# PLOD3, Procollagen-lysine,2-oxoglutarate 5-dioxygenase 3 in Chlorocebus sabaeus

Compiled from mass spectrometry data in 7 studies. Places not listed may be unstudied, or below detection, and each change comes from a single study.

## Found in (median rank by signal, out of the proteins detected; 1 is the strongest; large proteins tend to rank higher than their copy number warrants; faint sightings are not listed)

- COS-7 cells [no. 670 of 7900 (1 study)]
- Vero E6 cells (Chlorocebus sabaeus with Severe acute respiratory syndrome coronavirus 2) [no. 520 of 2900 (6 studies, 330 to 3500)]
- Vero E6 cells [no. 2500 of 5100 (2 studies, 1700 to 3400)]